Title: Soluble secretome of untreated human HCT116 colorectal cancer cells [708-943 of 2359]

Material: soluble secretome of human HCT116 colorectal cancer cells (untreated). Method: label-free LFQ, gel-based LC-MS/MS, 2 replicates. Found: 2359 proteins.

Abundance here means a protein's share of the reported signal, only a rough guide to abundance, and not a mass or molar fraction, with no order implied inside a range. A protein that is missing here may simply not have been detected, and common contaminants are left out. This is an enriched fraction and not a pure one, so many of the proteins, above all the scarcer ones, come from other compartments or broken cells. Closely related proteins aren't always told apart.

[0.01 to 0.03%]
- ABHD10	usual location: mitochondrion
- ACTL6A/ACTL6B	usual location: nucleus
- ACTR1A	usual location: cytoplasm and cytoskeleton
- ADAM9	usual location: cell membrane and secreted
- AHNAK	usual location: nucleus
- AIFM1	usual location: mitochondrion and cytoplasm
- ALDH9A1	usual location: cytoplasm and cytosol
- AP1B1	usual location: Golgi and cytoplasmic vesicle
- AP1G1	usual location: Golgi and cytoplasmic vesicle
- APRT	usual location: cytoplasm
- ARPC5	usual location: cytoplasm and cytoskeleton
- ASL
- AXL	usual location: cell membrane
- BAG2
- BCCIP	usual location: nucleus and cytoplasm
- BOLA2	usual location: cytoplasm and nucleus
- BROX	usual location: nucleus
- CADM4	usual location: membrane
- CAPN2	usual location: cytoplasm and cell membrane
- CD59	usual location: cell membrane and secreted
- CDK1	usual location: nucleus and cytoplasm
- CIAPIN1	usual location: cytoplasm and nucleus
- CILP2	usual location: secreted and extracellular space
- CIRBP	usual location: nucleus and nucleoplasm
- CKMT1A	usual location: mitochondrion
- COL18A1	usual location: secreted and extracellular space
- COLGALT1	usual location: endoplasmic reticulum
- COPB1	usual location: cytoplasm and Golgi
- COPE	usual location: cytoplasm and Golgi
- COPG1	usual location: cytoplasm and Golgi
- COPS6	usual location: nucleus and cytoplasm
- CRKL
- CSRP1	usual location: nucleus
- CSTF1	usual location: nucleus
- CTSA	usual location: lysosome
- CTSC	usual location: lysosome
- CTSL	usual location: lysosome and apical cell membrane
- CTSV/CTSL3P/CTSK	usual location: lysosome
- CUL1
- CUL4B	usual location: cytoplasm and nucleus
- CUTC	usual location: cytoplasm and nucleus
- CYFIP1	usual location: cytoplasm and perinuclear region
- DBN1	usual location: cytoplasm and cell projection
- DCTN1	usual location: cytoplasm and cytoskeleton
- DDR1/DDR2	usual location: cell membrane and secreted
- DDX42	usual location: cytoplasm and nucleus
- DLD	usual location: mitochondrion and nucleus
- DNPEP	usual location: cytoplasm
- DSC2	usual location: cell membrane and cell junction
- EDF1	usual location: cytoplasm and nucleus
- EEA1	usual location: cytoplasm and early endosome membrane
- EFHD2/EFHD1	usual location: membrane raft
- EFNB1	usual location: cell membrane and membrane raft
- EIF2A
- EIF2S2	usual location: cytoplasm and cytosol
- EIF3H	usual location: cytoplasm
- EIF4H	usual location: cytoplasm and perinuclear region
- EIF5	usual location: cytoplasm
- ELOC	usual location: nucleus
- EML2	usual location: cytoplasm and cytoskeleton
- FBXO2	usual location: cytoplasm and microsome membrane
- FEN1	usual location: nucleus and nucleolus
- FKBP2	usual location: endoplasmic reticulum
- GBE1
- GCLC
- GEMIN5	usual location: nucleus and nucleoplasm
- GFPT1
- GLA	usual location: lysosome
- GLRX3	usual location: cytoplasm and cytosol
- GLUD1	usual location: mitochondrion and endoplasmic reticulum
- GMFB
- GMPR2
- GPS1	usual location: cytoplasm and nucleus
- GRHPR
- H2AZ2/H2AZ1	usual location: nucleus and chromosome
- H2BC21/H2BC3/H2BC17/…	usual location: nucleus and chromosome
- HK1/HK3	usual location: mitochondrion and cytoplasm
- HLA-B	usual location: cell membrane and endoplasmic reticulum
- HMGA1	usual location: nucleus and chromosome
- HMGCS1	usual location: cytoplasm
- HNRNPA0	usual location: nucleus
- HNRNPM	usual location: nucleus and nucleolus
- IFI30	usual location: secreted and lysosome
- IFNL3	usual location: secreted
- IL18	usual location: cytoplasm and cytosol
- ITGB1	usual location: cell membrane and cell projection
- KLK6	usual location: secreted and nucleus
- LRRC47
- LSM2	usual location: nucleus
- LUC7L2	usual location: nucleus and nucleoplasm
- LYAR	usual location: nucleus and nucleolus
- LYPLA1	usual location: cytoplasm and cell membrane
- LYPLAL1	usual location: cytoplasm and cytosol
- MACROH2A1	usual location: nucleus and chromosome
- MAN1B1	usual location: endoplasmic reticulum
- MAN2A1	usual location: Golgi
- MATR3	usual location: nucleus
- MCAM	usual location: membrane
- MCM3	usual location: nucleus and chromosome
- MCM4	usual location: nucleus and chromosome
- MCTS1	usual location: cytoplasm
- MFAP2	usual location: secreted and extracellular space
- MGAT5/CCDC126	usual location: Golgi and secreted
- MICA	usual location: cell membrane and cytoplasm
- MICB	usual location: cell membrane
- MIX23
- MRTO4	usual location: nucleus and nucleolus
- MTPN	usual location: cytoplasm and nucleus
- NANS
- NLN	usual location: mitochondrion and cytoplasm
- NME3	usual location: mitochondrion and cytoplasm
- NSFL1C	usual location: nucleus and Golgi
- PABPC4/PABPC4L	usual location: cytoplasm
- PFDN5	usual location: nucleus and cytoplasm
- PGP
- PIN1/PIN1P1	usual location: nucleus and cytoplasm
- PITHD1	usual location: cytoplasm
- PITPNB	usual location: Golgi and endoplasmic reticulum
- PLAUR	usual location: cell membrane and cell projection
- PLPBP
- PLS1	usual location: cytoplasm and cell projection
- PNPO
- PPID	usual location: cytoplasm and nucleus
- PPM1G	usual location: cytoplasm and membrane
- PPP2CA	usual location: cytoplasm and nucleus
- PPP3CA	usual location: cytoplasm and cell membrane
- PPT1	usual location: lysosome and secreted
- PRKACA/PRKACB	usual location: cytoplasm and cell membrane
- PRKAR1A	usual location: cell membrane
- PRPS1
- PSMC1	usual location: cytoplasm and nucleus
- PSMC4	usual location: cytoplasm and nucleus
- PSMC5	usual location: cytoplasm and nucleus
- PSMC6	usual location: cytoplasm and nucleus
- PSMD12
- PSMD3
- PSMD7
- PSME3	usual location: nucleus and cytoplasm
- PTGR1	usual location: cytoplasm
- PTPN11	usual location: cytoplasm and nucleus
- PTPRS	usual location: cell membrane and cell projection
- QSOX2	usual location: membrane and secreted
- RAB14	usual location: recycling endosome and early endosome membrane
- RAB6A	usual location: Golgi and cytoplasmic vesicle
- RANGAP1	usual location: cytoplasm and nucleus
- RBP1	usual location: cytoplasm and lipid droplet
- RCC1	usual location: nucleus and chromosome
- RMDN1	usual location: cytoplasm and cytoskeleton
- RNASET2	usual location: secreted and lysosome
- RPA1	usual location: nucleus and pml body
- RPL23A	usual location: cytoplasm and nucleus
- RPL27	usual location: cytoplasm and cytosol
- RPL7	usual location: cytoplasm
- RPL7A	usual location: cytoplasm
- RPLP1
- RPS14	usual location: cytoplasm and nucleus
- RPS19	usual location: cytoplasm and nucleus
- RPS21	usual location: cytoplasm and cytosol
- RPS25	usual location: cytoplasm
- RPS26/RPS26P11	usual location: cytoplasm and cytosol
- RPS27	usual location: cytoplasm and nucleus
- RPS28	usual location: cytoplasm and cytosol
- RPS4X	usual location: cytoplasm and nucleus
- RRM1	usual location: cytoplasm
- RRP9	usual location: nucleus and nucleolus
- SARS1	usual location: cytoplasm and nucleus
- SEC23B	usual location: cytoplasmic vesicle and copii-coated vesicle membrane
- SEC24C	usual location: cytoplasmic vesicle and copii-coated vesicle membrane
- SF3A3	usual location: nucleus
- SF3B2	usual location: nucleus
- SF3B6	usual location: nucleus
- SIRPA/SIRPB1/SIRPG	usual location: membrane
- SKP1
- SLC39A10	usual location: cell membrane and apical cell membrane
- SMS
- SMU1	usual location: cytoplasm and nucleus
- SNU13	usual location: nucleus and nucleolus
- SNX6	usual location: early endosome and early endosome membrane
- SRI	usual location: cytoplasm and sarcoplasmic reticulum membrane
- SRSF1	usual location: cytoplasm and nucleus
- SRSF3	usual location: nucleus and cytoplasm
- ST14	usual location: membrane
- SUMF2	usual location: endoplasmic reticulum
- TCEA1	usual location: nucleus
- THUMPD1
- TIAL1	usual location: nucleus and cytoplasm
- TNFRSF6B	usual location: secreted
- TNPO1	usual location: cytoplasm and nucleus
- TP53I3
- TPM4	usual location: cytoplasm and cytoskeleton
- TPP2	usual location: cytoplasm and nucleus
- TRIM25	usual location: cytoplasm and stress granule
- TSNAX	usual location: cytoplasm and perinuclear region
- TTLL12	usual location: cytoplasm and midbody
- TUBA1C	usual location: cytoplasm and cytoskeleton
- TUBB3	usual location: cytoplasm and cytoskeleton
- U2AF2	usual location: nucleus
- UBA2	usual location: cytoplasm and nucleus
- UBE2V2
- UGDH
- UROD	usual location: cytoplasm and cytosol
- USP14	usual location: cytoplasm and cell membrane
- USP39	usual location: nucleus
- VASP	usual location: cytoplasm and cytoskeleton
- VAT1	usual location: cytoplasm and mitochondrion
- VBP1	usual location: cytoplasm and nucleus
- VPS26A	usual location: cytoplasm and endosome membrane
- WDR12	usual location: nucleus and nucleolus
- WDR5	usual location: nucleus
- XRN2	usual location: nucleus and nucleolus
- YARS1	usual location: cytoplasm and nucleus
- YKT6	usual location: cytoplasm and cytosol

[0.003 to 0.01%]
- AIP	usual location: cytoplasm
- BZW2	usual location: cytoplasm
- CLSTN3	usual location: postsynaptic cell membrane and endoplasmic reticulum
- COPS5	usual location: cytoplasm and cytosol
- CS	usual location: mitochondrion
- CUTA
- DCTN2	usual location: cytoplasm and cytoskeleton
- DNAJC8	usual location: nucleus
- DTD1	usual location: nucleus and cytoplasm
- EIF4E/EIF4E1B	usual location: cytoplasm and p-body
- FH	usual location: mitochondrion and cytoplasm
- IFIT3	usual location: cytoplasm and mitochondrion
- LSM6	usual location: cytoplasm and nucleus
- NT5DC1
- PAPSS1
- PSPC1	usual location: nucleus and nucleolus
- RIDA	usual location: cytoplasm and nucleus
- RPL17	usual location: cytoplasm
- RPS17	usual location: cytoplasm and nucleus
- S100A4	usual location: secreted and nucleus
- SGTA	usual location: cytoplasm and nucleus
- SIL1	usual location: endoplasmic reticulum
- TPD52L2
- UPF1	usual location: cytoplasm and p-body